Rattus norvegicus Galnt2 (Polypeptide N-acetylgalactosaminyltransferase)

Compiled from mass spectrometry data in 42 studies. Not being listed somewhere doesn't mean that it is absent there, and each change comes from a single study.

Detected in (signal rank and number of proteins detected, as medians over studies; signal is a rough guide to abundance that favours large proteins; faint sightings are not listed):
  R28 cells	#280 of 4200 (1 study)
  neurointermediate lobe of pituitary	#1000 of 7400 (2 studies, 1000 to 1100)
  biotube graft	#680 of 1600 (1 study)
  kidney tubules	#1400 of 5900 (1 study)
  astrocytes	#1200 of 3700 (1 study)
  oligodendrocyte precursor cells	#1200 of 3400 (1 study)
  primitive heart tube	#1700 of 7100 (1 study)
  blood	#800 of 1400 (1 study)
  INS-1E cells	#2200 of 10000 (1 study)
  glomerulus	#1800 of 6200 (1 study)
  heart primordium	#2100 of 7200 (1 study)
  cardiomyocytes	#1900 of 5500 (1 study)
  bone marrow mesenchymal stromal cells	#2400 of 7300 (1 study)
  heart	#2500 of 6400 (3 studies, 2100 to 3000)
  lung	#2800 of 7600 (2 studies, 2700 to 2900)
  liver	#2100 of 4100 (5 studies, 1400 to 3900)
  RCS cells	#1900 of 3400 (1 study)
  heart left ventricle	#1900 of 3300 (2 studies, 1800 to 2000)
  kidney	#2900 of 7300 (3 studies, 2100 to 3800)
  hippocampus	#3500 of 8000 (3 studies, 3200 to 4500)
  frontal cortex	#3000 of 5800 (2 studies, 2800 to 3200)
  cultured neuronal cells	#3200 of 6300 (1 study)
  nucleus accumbens	#3200 of 5900 (2 studies, 2800 to 3500)
  thymus	#2700 of 3800 (1 study)
  spinal cord	#3500 of 6700 (2 studies, 2500 to 4500)
  INS-1 cells	#3300 of 5000 (1 study)
  NR8383 cells	#3900 of 6000 (1 study)
  left atrium	#3900 of 5600 (1 study)

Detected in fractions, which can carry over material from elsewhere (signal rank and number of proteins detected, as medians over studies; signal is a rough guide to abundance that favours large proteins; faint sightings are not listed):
  L6 myoblasts, membranes	#120 of 6200 (1 study)
  INS-1E cells, membranes	#1300 of 9300 (1 study)
  INS-1E cells, nucleus	#1700 of 9300 (1 study)
  frontal cortex, synaptosomes	#1500 of 6700 (1 study)

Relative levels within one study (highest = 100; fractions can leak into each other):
  kidney 100, lung 55, skeletal muscle 31, testis 18
  microvascular fragment spheroids 100, tumor cell spheroids 74, angiotumoroids 47
  fractions of INS-1E cells: membranes 100, nucleus 87, whole 52, cytoplasm 2

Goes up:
  pregnancy (day 18 of gestation) vs non-pregnant [liver of adult female Wistar rats]: 1.7-fold (n=7)

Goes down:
  angiotumoroid (tumor cells plus microvascular fragments) vs microvascular fragment spheroid [angiotumoroids of primary rat breast tumor cells co-cultured with adipose-derived microvascular fragments in low-attachment culture vs spheroids of rat adipose-derived microvascular fragments grown in low-attachment culture]: 2-fold (n=4)
  3 days of differentiation vs undifferentiated myoblasts [membrane-enriched fraction of rat L6 myoblast cell line differentiated into myotubes]: 1.8-fold (n=3)
  7-day myotubes vs undifferentiated myoblasts [membrane-enriched fraction of rat L6 myoblast cell line differentiated into myotubes]: 2.6-fold (n=3)
  iE-DAP (24 h) vs untreated [rat alveolar macrophage NR8383 cells]: 2.4-fold (n=4)

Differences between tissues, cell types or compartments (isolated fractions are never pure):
  cytoplasm vs total lysate [Rattus norvegicus INS-1E cells]: 36-fold lower (n=3)
  nucleus vs total lysate [Rattus norvegicus INS-1E cells]: 1.6-fold higher (n=3)
  lung vs kidney [Rattus norvegicus]: 1.9-fold lower (n=4)
  leg muscle vs kidney [Rattus norvegicus]: 3-fold lower (n=4)
  testis vs kidney [Rattus norvegicus]: 5.5-fold lower (n=4)